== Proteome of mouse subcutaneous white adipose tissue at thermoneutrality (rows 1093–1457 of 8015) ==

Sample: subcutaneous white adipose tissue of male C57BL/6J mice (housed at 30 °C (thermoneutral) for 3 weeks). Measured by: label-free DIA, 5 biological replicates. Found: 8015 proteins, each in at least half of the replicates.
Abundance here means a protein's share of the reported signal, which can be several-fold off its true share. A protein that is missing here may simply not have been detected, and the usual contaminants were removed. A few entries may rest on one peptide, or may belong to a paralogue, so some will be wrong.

Nicotinamide N-methyltransferase (Nnmt) [O55239]: 100 ppm; ELAV-like protein 1 (Elavl1) [P70372]: 100 ppm; RNA-binding protein 3 (Rbm3) [O89086]: 100 ppm; (3R)-3-hydroxyacyl-CoA dehydrogenase (Hsd17b8) [P50171]: 100 ppm; Glycerol-3-phosphate phosphatase (Pgp) [Q8CHP8]: 100 ppm; Glutaredoxin-3 (Glrx3) [Q9CQM9]: 100 ppm; Sideroflexin-3 (Sfxn3) [Q91V61]: 100 ppm; 2-iminobutanoate/2-iminopropanoate deaminase (Rida) [P52760]: 100 ppm.
Polypyrimidine tract-binding protein 2 (Ptbp2) [Q91Z31]: 100 ppm; Plastin-3 (Pls3) [Q99K51]: 100 ppm; V-type proton ATPase subunit B, brain isoform (Atp6v1b2) [P62814]: 100 ppm; Aspartate--tRNA ligase, cytoplasmic (Dars1) [Q922B2]: 100 ppm; Proteasome subunit beta type-6 (Psmb6) [Q60692]: 100 ppm; LIM and senescent cell antigen-like-containing domain protein 1 (Lims1) [Q99JW4]: 100 ppm; NADH dehydrogenase [ubiquinone] 1 alpha subcomplex subunit 12 (Ndufa12) [Q7TMF3]: 100 ppm; Inhibitor of Bruton tyrosine kinase (Ibtk) [Q6ZPR6]: 100 ppm.
Large ribosomal subunit protein eL31 (Rpl31) [P62900]: 100 ppm; Phospholipase A and acyltransferase 3 (Plaat3) [Q8R3U1]: 100 ppm; Pigment epithelium-derived factor (Serpinf1) [P97298]: 100 ppm; Microtubule-associated protein 4 (Map4) [P27546]: 100 ppm; Cytoplasmic dynein 1 light intermediate chain 1 (Dync1li1) [Q8R1Q8]: 100 ppm; Hydroxymethylglutaryl-CoA synthase, mitochondrial (Hmgcs2) [P54869]: 100 ppm; NADH dehydrogenase [ubiquinone] 1 beta subcomplex subunit 2, mitochondrial (Ndufb2) [Q9CPU2]: 100 ppm; E3 SUMO-protein ligase PIAS2 (Pias2) [Q8C5D8]: 100 ppm.
Methylglutaconyl-CoA hydratase, mitochondrial (Auh) [Q9JLZ3]: 100 ppm; Sulfotransferase 1A1 (Sult1a1) [P52840]: 100 ppm; Protein transport protein Sec31A (Sec31a) [Q3UPL0]: 100 ppm; NSFL1 cofactor p47 (Nsfl1c) [Q9CZ44]: 100 ppm; ADP-ribosylation factor-like protein 8B (Arl8b) [Q9CQW2]: 100 ppm; Mitochondrial peptide methionine sulfoxide reductase (Msra) [Q9D6Y7]: 100 ppm; Citramalyl-CoA lyase, mitochondrial (Clybl) [Q8R4N0]: 100 ppm; NADH-ubiquinone oxidoreductase chain 3 (mt-Nd3) [P03899]: 100 ppm.
Phospholipid phosphatase 3 (Plpp3) [Q99JY8]: 100 ppm; Liver carboxylesterase 1 (Ces1/Ces1f) [Q8VCC2]: 100 ppm; Fermitin family homolog 2 (Fermt2) [Q8CIB5]: 100 ppm; Pyrethroid hydrolase Ces2e (Ces2e/Ces2c) [Q8BK48]: 100 ppm; UDP-glucose:glycoprotein glucosyltransferase 1 (Uggt1) [Q6P5E4]: 100 ppm; Programmed cell death protein 5 (Pdcd5) [P56812]: 100 ppm; Cytoplasmic dynein 2 heavy chain 1 (Dync2h1) [Q45VK7]: 100 ppm; Dystroglycan 1 (Dag1) [Q62165]: 100 ppm.
Splicing factor U2AF 35 kDa subunit (U2af1) [Q9D883]: 100 ppm; Pyridoxal kinase (Pdxk) [Q8K183]: 100 ppm; Large ribosomal subunit protein uL13 (Rpl13a) [P19253]: 100 ppm; EH domain-containing protein 4 (Ehd4/Ehd3/Ehd1) [Q9EQP2]: 100 ppm; Anaphase-promoting complex subunit 1 (Anapc1) [P53995]: 100 ppm; Protein LSM12 (Lsm12) [Q9D0R8]: 100 ppm; Extracellular superoxide dismutase [Cu-Zn] (Sod3) [O09164]: 100 ppm; NADH dehydrogenase [ubiquinone] 1 beta subcomplex subunit 4 (Ndufb4) [Q9CQC7]: 100 ppm.
Galectin-3-binding protein (Lgals3bp) [Q07797]: 100 ppm; Calcium-regulated heat stable protein 1 (Carhsp1) [Q9CR86]: 100 ppm; Zinc finger ZZ-type and EF-hand domain-containing protein 1 (Zzef1) [Q5SSH7]: 100 ppm; Ras-related protein Rap-2b (Rap2b/Rap2a/Rap2c) [P61226]: 100 ppm; Microtubule-associated protein RP/EB family member 1 (Mapre1) [Q61166]: 100 ppm; Proteasome subunit beta type-9 (Psmb9) [P28076]: 99 ppm; Bifunctional glutamate/proline--tRNA ligase (Eprs1) [Q8CGC7]: 99 ppm; Rho GTPase-activating protein 1 (Arhgap1) [Q5FWK3]: 98 ppm.
AP-2 complex subunit alpha-2 (Ap2a2) [P17427]: 98 ppm; Complex I assembly factor ACAD9, mitochondrial (Acad9) [Q8JZN5]: 98 ppm; Prolow-density lipoprotein receptor-related protein 1 (Lrp1) [Q91ZX7]: 98 ppm; Haloacid dehalogenase-like hydrolase domain-containing protein 2 (Hdhd2) [Q3UGR5]: 98 ppm; 26S proteasome regulatory subunit 6A (Psmc3) [O88685]: 98 ppm; Aldo-keto reductase family 1 member B7 (Akr1b7/Akr1b8) [P21300]: 98 ppm; DnaJ homolog subfamily A member 2 (Dnaja2) [Q9QYJ0]: 98 ppm; Vacuolar protein sorting-associated protein 4B (Vps4b/Vps4a) [P46467]: 98 ppm.
Sulfide:quinone oxidoreductase, mitochondrial (Sqor) [Q9R112]: 98 ppm; Isoleucine--tRNA ligase, mitochondrial (Iars2) [Q8BIJ6]: 97 ppm; Inosine triphosphate pyrophosphatase (Itpa) [Q9D892]: 97 ppm; Endoplasmic reticulum metallopeptidase 1 (Ermp1) [Q3UVK0]: 97 ppm; Alanine aminotransferase 2 (Gpt2/Gpt) [Q8BGT5]: 97 ppm; Glycogenin-1 (Gyg1) [Q9R062]: 97 ppm; UDP-N-acetylhexosamine pyrophosphorylase-like protein 1 (Uap1l1/Uap1) [Q3TW96]: 97 ppm; NADH dehydrogenase [ubiquinone] 1 alpha subcomplex subunit 9, mitochondrial (Ndufa9) [Q9DC69]: 97 ppm.
Coatomer subunit gamma-1 (Copg1) [Q9QZE5]: 97 ppm; Extracellular matrix protein 1 (Ecm1) [Q61508]: 97 ppm; Carboxypeptidase N subunit 2 (Cpn2) [Q9DBB9]: 96 ppm; Glutathione S-transferase Mu 5 (Gstm5) [P48774]: 96 ppm; NADH dehydrogenase [ubiquinone] 1 alpha subcomplex subunit 7 (Ndufa7) [Q9Z1P6]: 96 ppm; S-methyl-5'-thioadenosine phosphorylase (Mtap) [Q9CQ65]: 96 ppm; Plectin (Plec) [Q9QXS1]: 96 ppm; Angiotensinogen (Agt) [P11859]: 96 ppm.
Myozenin-1 (Myoz1) [Q9JK37]: 95 ppm; cAMP-dependent protein kinase type II-alpha regulatory subunit (Prkar2a/Prkar2b) [P12367]: 95 ppm; Dehydrogenase/reductase SDR family member 1 (Dhrs1) [Q99L04]: 95 ppm; Glycerol-3-phosphate dehydrogenase 1-like protein (Gpd1l) [Q3ULJ0]: 95 ppm; Eukaryotic translation initiation factor 3 subunit K (Eif3k) [Q9DBZ5]: 95 ppm; Spermidine synthase (Srm) [Q64674]: 95 ppm; Heme oxygenase 2 (Hmox2) [O70252]: 94 ppm; Signal transducer and activator of transcription 1 (Stat1) [P42225]: 94 ppm.
Palmitoyl-protein thioesterase 1 (Ppt1) [O88531]: 94 ppm; Eukaryotic translation initiation factor 6 (Eif6) [O55135]: 94 ppm; Hydroxyacylglutathione hydrolase, mitochondrial (Hagh) [Q99KB8]: 94 ppm; E3 ubiquitin-protein ligase NEDD4 (Nedd4) [P46935]: 94 ppm; eIF5-mimic protein 2 (Bzw1) [Q9CQC6]: 94 ppm; CYFIP-related Rac1 interactor B (Cyrib) [Q921M7]: 94 ppm; Hypoxia up-regulated protein 1 (Hyou1) [Q9JKR6]: 94 ppm; Inter-alpha-trypsin inhibitor heavy chain H1 (Itih1) [Q61702]: 94 ppm.
Small nuclear ribonucleoprotein Sm D2 (Snrpd2) [P62317]: 93 ppm; Phosphorylase b kinase regulatory subunit alpha, liver isoform (Phka2) [Q8BWJ3]: 93 ppm; Radixin (Rdx) [P26043]: 93 ppm; Delta(14)-sterol reductase LBR (Lbr) [Q3U9G9]: 93 ppm; Sorbin and SH3 domain-containing protein 2 (Sorbs2) [Q3UTJ2]: 93 ppm; Protein Niban 1 (Niban1) [Q3UW53]: 93 ppm; Exportin-1 (Xpo1) [Q6P5F9]: 93 ppm; Cytoglobin (Cygb) [Q9CX80]: 93 ppm.
NADH dehydrogenase [ubiquinone] 1 beta subcomplex subunit 6 (Ndufb6) [Q3UIU2]: 92 ppm; cAMP-dependent protein kinase catalytic subunit beta (Prkacb) [P68181]: 92 ppm; T-complex protein 1 subunit eta (Cct7) [P80313]: 92 ppm; ATP-dependent RNA helicase DDX3Y (Ddx3y/Ddx3x) [Q62095]: 92 ppm; Nucleosome assembly protein 1-like 4 (Nap1l4) [Q78ZA7]: 92 ppm; Fascin (Fscn1) [Q61553]: 92 ppm; Ribosome-binding protein 1 (Rrbp1) [Q99PL5]: 91 ppm; 26S proteasome regulatory subunit 6B (Psmc4) [P54775]: 91 ppm.
Centromere protein V (Cenpv) [Q9CXS4]: 91 ppm; Far upstream element-binding protein 1 (Fubp1) [Q91WJ8]: 91 ppm; Transforming protein RhoA (Rhoa) [Q9QUI0]: 91 ppm; Tyrosine-protein phosphatase non-receptor type 11 (Ptpn11) [P35235]: 91 ppm; Glycine--tRNA ligase (Gars1) [Q9CZD3]: 91 ppm; Ras-related protein Rab-3D (Rab3d/Rap1a/Rap1b) [P35276]: 91 ppm; Gamma-aminobutyric acid receptor-associated protein-like 2 (Gabarapl2/Gabarapl1/Gabarap) [P60521]: 90 ppm; Hippocalcin-like protein 1 (Hpcal1) [P62748]: 90 ppm.
Copine-2 (Cpne2/Cpne3/Cpne8/…) [P59108]: 90 ppm; A-kinase anchor protein 12 (Akap12) [Q9WTQ5]: 90 ppm; LIM domain-binding protein 3 (Ldb3) [Q9JKS4]: 90 ppm; Glutathione S-transferase kappa 1 (Gstk1) [Q9DCM2]: 90 ppm; Small glutamine-rich tetratricopeptide repeat-containing protein alpha (Sgta) [Q8BJU0]: 90 ppm; Large ribosomal subunit protein uL3-like (Rpl3l/Rpl3) [E9PWZ3]: 90 ppm; Transcription factor BTF3 homolog 4 (Btf3l4) [Q9CQH7]: 89 ppm; Proteasome subunit beta type-3 (Psmb3) [Q9R1P1]: 89 ppm.
Far upstream element-binding protein 2 (Khsrp/Fubp1) [Q3U0V1]: 89 ppm; Programmed cell death 6-interacting protein (Pdcd6ip) [Q9WU78]: 89 ppm; Ras-related protein Rab-5A (Rab5a) [Q9CQD1]: 89 ppm; Ig heavy chain V region 3 (Ighv1-61) [P01749]: 89 ppm; tRNA N(3)-cytidine methyltransferase METTL8, mitochondrial (Mettl8) [A2AUU0]: 89 ppm, detected in 4 of 5; 2-oxoisovalerate dehydrogenase subunit alpha, mitochondrial (Bckdha) [P50136]: 89 ppm; Small nuclear ribonucleoprotein E (Snrpe) [P62305]: 89 ppm; Immunoglobulin J chain (Jchain) [P01592]: 89 ppm.
Coatomer subunit epsilon (Cope) [O89079]: 88 ppm; ATPase GET3 (Get3) [O54984]: 88 ppm; Delta-sarcoglycan (Sgcd) [P82347]: 88 ppm; Serine--tRNA ligase, cytoplasmic (Sars1) [P26638]: 88 ppm; Peroxisomal bifunctional enzyme (Ehhadh) [Q9DBM2]: 88 ppm; Ragulator complex protein LAMTOR1 (Lamtor1) [Q9CQ22]: 88 ppm; AP-3 complex subunit beta-1 (Ap3b1) [Q9Z1T1]: 88 ppm; Coagulation factor XII (F12) [Q80YC5]: 88 ppm.
Monocarboxylate transporter 1 (Slc16a1) [P53986]: 88 ppm; Large ribosomal subunit protein eL36 (Rpl36) [P47964]: 87 ppm; Eukaryotic translation initiation factor 3 subunit J-A (Eif3j1/Eif3j2) [Q3UGC7]: 87 ppm; Selenoprotein P (Selenop) [P70274]: 87 ppm; Peptidyl-prolyl cis-trans isomerase D (Ppid) [Q9CR16]: 87 ppm; Afadin (Afdn) [Q9QZQ1]: 87 ppm; 5'(3')-deoxyribonucleotidase, cytosolic type (Nt5c) [Q9JM14]: 87 ppm; Alpha-2-macroglobulin receptor-associated protein (Lrpap1) [P55302]: 87 ppm.
Interferon-induced transmembrane protein 2 (Ifitm2/Ifitm3) [Q99J93]: 87 ppm; Y-box-binding protein 1 (Ybx1/Ybx3/Ybx2) [P62960]: 86 ppm; N-acetylglucosamine-6-sulfatase (Gns) [Q8BFR4]: 86 ppm; NADH dehydrogenase [ubiquinone] 1 alpha subcomplex subunit 6 (Ndufa6) [Q9CQZ5]: 86 ppm; NADH dehydrogenase [ubiquinone] 1 beta subcomplex subunit 1 (Ndufb1) [P0DN34]: 86 ppm; Acylphosphatase-2 (Acyp2) [P56375]: 86 ppm; Serum paraoxonase/arylesterase 2 (Pon2) [Q62086]: 86 ppm; 26S proteasome non-ATPase regulatory subunit 13 (Psmd13) [Q9WVJ2]: 86 ppm.
Adenylosuccinate lyase (Adsl) [P54822]: 86 ppm; NADH dehydrogenase [ubiquinone] 1 beta subcomplex subunit 8, mitochondrial (Ndufb8) [Q9D6J5]: 86 ppm; Mitochondrial-processing peptidase subunit alpha (Pmpca) [Q9DC61]: 86 ppm; Vigilin (Hdlbp) [Q8VDJ3]: 86 ppm; Mitochondrial proton/calcium exchanger protein (Letm1) [Q9Z2I0]: 86 ppm; Biliverdin reductase A (Blvra) [Q9CY64]: 86 ppm; Arachidonate 5-lipoxygenase-activating protein (Alox5ap) [P30355]: 86 ppm; Ig alpha chain C region (P01878): 86 ppm.
NFU1 iron-sulfur cluster scaffold homolog, mitochondrial (Nfu1) [Q9QZ23]: 86 ppm; Xaa-Pro dipeptidase (Pepd) [Q11136]: 86 ppm; Guanine nucleotide-binding protein G(i) subunit alpha-3 (Gnai3) [Q9DC51]: 86 ppm; Myoglobin (Mb) [P04247]: 86 ppm; Nexilin (Nexn) [Q7TPW1]: 86 ppm; Ubiquitin-conjugating enzyme E2 K (Ube2k) [P61087]: 86 ppm; Carboxypeptidase D (Cpd) [O89001]: 86 ppm; Serine/threonine-protein phosphatase PP1-beta catalytic subunit (Ppp1cb) [P62141]: 86 ppm.
Ig kappa chain V-II region 26-10 (P01631): 86 ppm; V-type proton ATPase subunit E 1 (Atp6v1e1) [P50518]: 85 ppm; Queuosine 5'-phosphate N-glycosylase/hydrolase (QNG1) [G3X8U3]: 85 ppm; Nuclear mitotic apparatus protein 1 (Numa1) [E9Q7G0]: 85 ppm; Mitogen-activated protein kinase 1 (Mapk1) [P63085]: 85 ppm; Beta-hexosaminidase subunit alpha (Hexa) [P29416]: 85 ppm; RNA binding motif protein, X-linked-like-1 (Rbmxl1/Rbmx) [Q91VM5]: 85 ppm; Mitogen-activated protein kinase 3 (Mapk3) [Q63844]: 85 ppm.
Eukaryotic translation initiation factor 2 subunit 1 (Eif2s1) [Q6ZWX6]: 85 ppm; Nuclear migration protein nudC (Nudc) [O35685]: 85 ppm; ATP-dependent RNA helicase DDX3X (Ddx3x) [Q62167]: 85 ppm; Muscleblind-like protein 2 (Mbnl2/Mbnl1) [Q8C181]: 85 ppm; Mitochondrial import inner membrane translocase subunit Tim13 (Timm13) [P62075]: 85 ppm; Cleavage and polyadenylation specificity factor subunit 6 (Cpsf6) [Q6NVF9]: 85 ppm; Microtubule-associated protein 1 light chain 3 alpha (Map1lc3a/Map1lc3b) [Q91VR7]: 84 ppm; Asparagine--tRNA ligase, cytoplasmic (Nars1) [Q8BP47]: 84 ppm.
Mesencephalic astrocyte-derived neurotrophic factor (Manf) [Q9CXI5]: 84 ppm; Serine/threonine-protein kinase PAK 2 (Pak2) [Q8CIN4]: 84 ppm; UV excision repair protein RAD23 homolog B (Rad23b) [P54728]: 84 ppm; rRNA 2'-O-methyltransferase fibrillarin (Fbl) [P35550]: 84 ppm; Prostaglandin reductase 2 (Ptgr2) [Q8VDQ1]: 84 ppm; Complement component C9 (C9) [P06683]: 84 ppm; 26S proteasome non-ATPase regulatory subunit 8 (Psmd8) [Q9CX56]: 84 ppm; Integrin beta-4 (Itgb4) [A2A863]: 84 ppm.
Serine/threonine-protein phosphatase 2A catalytic subunit alpha isoform (Ppp2ca) [P63330]: 84 ppm; 2',3'-cyclic-nucleotide 3'-phosphodiesterase (Cnp) [P16330]: 84 ppm; Aldose reductase-related protein 2 (Akr1b8) [P45377]: 84 ppm; Myosin light chain kinase, smooth muscle (Mylk) [Q6PDN3]: 83 ppm; Cerebellin-4 (Cbln4) [Q8BME9]: 83 ppm; Tumor protein D52 (Tpd52) [Q62393]: 83 ppm; Heparin cofactor 2 (Serpind1) [P49182]: 83 ppm; Copine-3 (Cpne3) [Q8BT60]: 83 ppm.
SPARC (Sparc) [P07214]: 83 ppm; S-adenosylmethionine synthase isoform type-2 (Mat2a) [Q3THS6]: 83 ppm; Calpastatin (Cast) [P51125]: 83 ppm; Eukaryotic translation initiation factor 3 subunit A (Eif3a) [P23116]: 83 ppm; Activator of 90 kDa heat shock protein ATPase homolog 1 (Ahsa1) [Q8BK64]: 82 ppm; Major urinary protein 3 (Mup3) [P04939]: 82 ppm; Delta-aminolevulinic acid dehydratase (Alad) [P10518]: 82 ppm; Cholinephosphotransferase 1 (Chpt1) [Q8C025]: 82 ppm.
Ras-related protein Ral-B (Ralb) [Q9JIW9]: 82 ppm; Septin-6 (Septin6) [Q9R1T4]: 82 ppm; Choline/ethanolaminephosphotransferase 1 (Cept1) [Q8BGS7]: 82 ppm; Plasma kallikrein (Klkb1) [P26262]: 82 ppm; Erlin-2 (Erlin2/Erlin1) [Q8BFZ9]: 82 ppm; Transformer-2 protein homolog beta (Tra2b) [P62996]: 82 ppm; Coatomer subunit delta (Arcn1) [Q5XJY5]: 82 ppm; Pyrroline-5-carboxylate reductase 3 (Pycr3) [Q9DCC4]: 82 ppm.
Sodium/potassium-transporting ATPase subunit alpha-2 (Atp1a2/Atp1a1/Atp1a4) [Q6PIE5]: 81 ppm; Transmembrane emp24 domain-containing protein 4 (Tmed4) [Q8R1V4]: 81 ppm; Mitochondrial pyruvate carrier 1 (Mpc1) [P63030]: 81 ppm; Dihydropyrimidinase-related protein 3 (Dpysl3) [Q62188]: 81 ppm; Twinfilin-1 (Twf1) [Q91YR1]: 81 ppm; Fibulin-5 (Fbln5) [Q9WVH9]: 81 ppm; Ubiquitin-conjugating enzyme E2 D3 (Ube2d3) [P61079]: 81 ppm; Phosphoserine aminotransferase (Psat1) [Q99K85]: 81 ppm.
Ras-related protein Rap-1b (Rap1b) [Q99JI6]: 81 ppm; Synaptosomal-associated protein 23 (Snap23) [O09044]: 81 ppm; Tetratricopeptide repeat protein 7B (Ttc7b) [E9Q6P5]: 81 ppm; cAMP-dependent protein kinase type I-alpha regulatory subunit (Prkar1a) [Q9DBC7]: 81 ppm; Pyruvate dehydrogenase protein X component, mitochondrial (Pdhx) [Q8BKZ9]: 81 ppm; Proteasome subunit beta type-10 (Psmb10) [O35955]: 80 ppm; Protein CutA (Cuta) [Q9CQ89]: 80 ppm; Signal peptidase complex catalytic subunit SEC11A (Sec11a) [Q9R0P6]: 80 ppm.
C4b-binding protein (C4bpa) [P08607]: 80 ppm; Podocan (Podn) [Q7TQ62]: 80 ppm; Basal cell adhesion molecule (Bcam) [Q9R069]: 80 ppm; Protein transport protein Sec61 subunit alpha isoform 1 (Sec61a1/Sec61a2) [P61620]: 80 ppm; Large ribosomal subunit protein eL33 (Rpl35a) [O55142]: 80 ppm; Multifunctional methyltransferase subunit TRM112-like protein (Trmt112) [Q9DCG9]: 80 ppm; Apolipoprotein C-III (Apoc3) [P33622]: 79 ppm; Eukaryotic translation initiation factor 4B (Eif4b) [Q8BGD9]: 79 ppm.
Dipeptidyl peptidase 4 (Dpp4) [P28843]: 79 ppm; Amine oxidase [flavin-containing] A (Maoa) [Q64133]: 79 ppm; Coatomer subunit gamma-2 (Copg2/Copg1) [Q9QXK3]: 79 ppm; Exosome complex exonuclease RRP44 (Dis3) [Q9CSH3]: 79 ppm; EF-hand domain-containing protein D2 (Efhd2) [Q9D8Y0]: 79 ppm; Lipoprotein lipase (Lpl) [P11152]: 79 ppm; Kynurenine--oxoglutarate transaminase 3 (Kyat3) [Q71RI9]: 78 ppm; Dynamin-1-like protein (Dnm1l) [Q8K1M6]: 78 ppm.
Probable ATP-dependent RNA helicase DDX5 (Ddx5) [Q61656]: 78 ppm; Lon protease homolog, mitochondrial (Lonp1) [Q8CGK3]: 78 ppm; Serine/threonine-protein phosphatase 2A 56 kDa regulatory subunit alpha isoform (Ppp2r5a) [Q6PD03]: 78 ppm; Tubulointerstitial nephritis antigen-like (Tinagl1) [Q99JR5]: 78 ppm; DAZ-associated protein 1 (Dazap1) [Q9JII5]: 78 ppm; Gamma-enolase (Eno2/Eno3) [P17183]: 77 ppm; Non-POU domain-containing octamer-binding protein (Nono) [Q99K48]: 77 ppm; Receptor-type tyrosine-protein phosphatase C (Ptprc) [P06800]: 77 ppm.
ATP-dependent 6-phosphofructokinase, liver type (Pfkl) [P12382]: 77 ppm; Carboxypeptidase Q (Cpq) [Q9WVJ3]: 77 ppm; Ribose-phosphate pyrophosphokinase 1 (Prps1) [Q9D7G0]: 77 ppm; 26S proteasome non-ATPase regulatory subunit 2 (Psmd2) [Q8VDM4]: 77 ppm; Mitochondrial import receptor subunit TOM20 homolog (Tomm20) [Q9DCC8]: 77 ppm; Guanylate-binding protein 1 (Gbp1/Gbp2) [Q01514]: 77 ppm; Apoptosis-inducing factor 1, mitochondrial (Aifm1) [Q9Z0X1]: 77 ppm; ATP-dependent RNA helicase A (Dhx9) [O70133]: 76 ppm.
Phospholemman (Fxyd1) [Q9Z239]: 76 ppm; Complement C1q tumor necrosis factor-related protein 7 (C1qtnf7) [Q8BVD7]: 76 ppm; Clathrin light chain B (Cltb) [Q6IRU5]: 76 ppm; Clathrin interactor 1 (Clint1) [Q99KN9]: 76 ppm; Disabled homolog 2 (Dab2) [P98078]: 76 ppm; Aspartate aminotransferase, cytoplasmic (Got1) [P05201]: 76 ppm; ATP-dependent 6-phosphofructokinase, platelet type (Pfkp) [Q9WUA3]: 76 ppm; Prostamide/prostaglandin F synthase (Prxl2b) [Q9DB60]: 76 ppm.
Keratin, type I cytoskeletal 18 (Krt18/Krt19/Krt15/…) [P05784]: 76 ppm; Dehydrogenase/reductase SDR family member 4 (Dhrs4) [Q99LB2]: 76 ppm; Dolichyl-diphosphooligosaccharide--protein glycosyltransferase subunit STT3A (Stt3a/Stt3b) [P46978]: 76 ppm; Hydroxymethylglutaryl-CoA lyase, mitochondrial (Hmgcl) [P38060]: 76 ppm; Poly(U)-binding-splicing factor PUF60 (Puf60) [Q3UEB3]: 76 ppm; BUB3-interacting and GLEBS motif-containing protein ZNF207 (Znf207) [Q9JMD0]: 76 ppm; Glutamine--fructose-6-phosphate aminotransferase [isomerizing] 2 (Gfpt2) [Q9Z2Z9]: 75 ppm; Tyrosine-protein phosphatase non-receptor type 12 (Ptpn12) [P35831]: 75 ppm.
Endophilin-A2 (Sh3gl1) [Q62419]: 75 ppm; Enoyl-CoA hydratase domain-containing protein 3, mitochondrial (Echdc3) [Q9D7J9]: 75 ppm; UBX domain-containing protein 1 (Ubxn1) [Q922Y1]: 75 ppm; 26S proteasome non-ATPase regulatory subunit 6 (Psmd6) [Q99JI4]: 75 ppm; Calponin-1 (Cnn1) [Q08091]: 75 ppm; Pyridoxal phosphate homeostasis protein (Plpbp) [Q9Z2Y8]: 75 ppm; Guanylate-binding protein 2 (Gbp2) [Q9Z0E6]: 75 ppm; Mitochondrial fission 1 protein (Fis1) [Q9CQ92]: 75 ppm.
Intermembrane lipid transfer protein VPS13C (Vps13c) [Q8BX70]: 75 ppm; 6-pyruvoyl tetrahydrobiopterin synthase (Pts) [Q9R1Z7]: 75 ppm; Protein disulfide-isomerase TMX3 (Tmx3) [Q8BXZ1]: 75 ppm; Sorting nexin-9 (Snx9) [Q91VH2]: 75 ppm; Eukaryotic translation initiation factor 3 subunit L (Eif3l) [Q8QZY1]: 75 ppm; Dynactin subunit 3 (Dctn3) [Q9Z0Y1]: 74 ppm; 26S proteasome non-ATPase regulatory subunit 11 (Psmd11) [Q8BG32]: 74 ppm; Non-homologous end joining factor IFFO1 (Iffo1) [Q8BXL9]: 74 ppm.
Enoyl-CoA delta isomerase 2 (Eci2) [Q9WUR2]: 74 ppm; FK506-binding protein 15 (Fkbp15) [Q6P9Q6]: 74 ppm; Hydroxysteroid dehydrogenase-like protein 2 (Hsdl2) [Q2TPA8]: 74 ppm; Splicing factor 3B subunit 3 (Sf3b3) [Q921M3]: 74 ppm; Palmdelphin (Palmd) [Q9JHU2]: 74 ppm; Septin-8 (Septin8) [Q8CHH9]: 74 ppm; Ras-related protein Rab-8B (Rab8b) [P61028]: 74 ppm; SERPINE1 mRNA-binding protein 1 (Serbp1) [Q9CY58]: 74 ppm.
Staphylococcal nuclease domain-containing protein 1 (Snd1) [Q78PY7]: 74 ppm; Carboxymethylenebutenolidase homolog (Cmbl) [Q8R1G2]: 74 ppm; Beta-1-syntrophin (Sntb1) [Q99L88]: 74 ppm; Omega-amidase NIT2 (Nit2) [Q9JHW2]: 74 ppm; Phosphomannomutase 1 (Pmm1/Pmm2) [O35621]: 74 ppm; NEDD8-conjugating enzyme Ubc12 (Ube2m) [P61082]: 74 ppm; Ras-related protein Rab-6A (Rab6a/Rab6b) [P35279]: 74 ppm; Glutamyl aminopeptidase (Enpep) [P16406]: 74 ppm.
Heterochromatin protein 1-binding protein 3 (Hp1bp3) [Q3TEA8]: 74 ppm; Ras-related protein Rab-9A (Rab9a) [Q9R0M6]: 74 ppm; Protein transport protein Sec23A (Sec23a) [Q01405]: 74 ppm; Beta-hexosaminidase subunit beta (Hexb) [P20060]: 73 ppm; Tryptophan--tRNA ligase, cytoplasmic (Wars1) [P32921]: 73 ppm; Carboxypeptidase A4 (Cpa4) [Q6P8K8]: 73 ppm, detected in 4 of 5; Sickle tail protein (Skt) [A2AQ25]: 73 ppm; Choline dehydrogenase, mitochondrial (Chdh) [Q8BJ64]: 73 ppm.
Ubiquinone biosynthesis protein COQ9, mitochondrial (Coq9) [Q8K1Z0]: 73 ppm; Bifunctional phosphoribosylaminoimidazole carboxylase/phosphoribosylaminoimidazole succinocarboxamide synthetase (Paics) [Q9DCL9]: 73 ppm; Fibrillin-2 (Fbn2) [Q61555]: 73 ppm; Large ribosomal subunit protein eL42 (Rpl36a) [P83882]: 73 ppm; Histone H3.1 (H3c1/H3c2) [P68433]: 73 ppm; Serine/threonine-protein phosphatase 2B catalytic subunit beta isoform (Ppp3cb/Ppp3ca) [P48453]: 73 ppm; Sortilin (Sort1) [Q6PHU5]: 72 ppm; Eukaryotic translation initiation factor 3 subunit B (Eif3b) [Q8JZQ9]: 72 ppm.
Bridging integrator 2 (Bin2/Bin1/Amph) [D3Z6Q9]: 72 ppm; Ubiquilin-1 (Ubqln1) [Q8R317]: 72 ppm; ATP-dependent RNA helicase DDX1 (Ddx1) [Q91VR5]: 72 ppm; GATA zinc finger domain-containing protein 1 (Gatad1) [Q920S3]: 72 ppm; H-2 class II histocompatibility antigen gamma chain (Cd74) [P04441]: 72 ppm; MICOS complex subunit Mic27 (Apool) [Q78IK4]: 72 ppm; CCHC-type zinc finger nucleic acid binding protein (Cnbp) [P53996]: 72 ppm; DNA repair nuclease/redox regulator APEX1 (Apex1) [P28352]: 72 ppm.
Galactose mutarotase (Galm) [Q8K157]: 72 ppm; Cytoskeleton-associated protein 4 (Ckap4) [Q8BMK4]: 72 ppm; Gamma-adducin (Add3) [Q9QYB5]: 72 ppm; Myosin light chain kinase 2, skeletal/cardiac muscle (Mylk2) [Q8VCR8]: 72 ppm; Ig heavy chain V region AC38 205.12 (P06330): 72 ppm; U6 snRNA-associated Sm-like protein LSm3 (Lsm3) [P62311]: 72 ppm; Ectonucleoside triphosphate diphosphohydrolase 1 (Entpd1) [P55772]: 72 ppm; Calponin-2 (Cnn2) [Q08093]: 71 ppm.
C-1-tetrahydrofolate synthase, cytoplasmic (Mthfd1) [Q922D8]: 71 ppm; Myeloid-derived growth factor (Mydgf) [Q9CPT4]: 71 ppm; Sialoadhesin (Siglec1) [Q62230]: 71 ppm; Heat shock 70 kDa protein 12B (Hspa12b) [Q9CZJ2]: 71 ppm; Glutaredoxin-1 (Glrx) [Q9QUH0]: 71 ppm; Microtubule-associated protein RP/EB family member 3 (Mapre3) [Q6PER3]: 71 ppm; Vesicle-fusing ATPase (Nsf) [P46460]: 71 ppm; Plasma membrane calcium-transporting ATPase 4 (Atp2b4) [Q6Q477]: 71 ppm.
ATP-binding cassette sub-family A member 17 (Abca17) [E9PX95]: 71 ppm; Guanine nucleotide-binding protein subunit alpha-13 (Gna13) [P27601]: 71 ppm; Lysophospholipid acyltransferase 5 (Lpcat3) [Q91V01]: 71 ppm; 26S proteasome non-ATPase regulatory subunit 1 (Psmd1) [Q3TXS7]: 71 ppm; Translation machinery-associated protein 7 (Tma7) [Q8K003]: 71 ppm.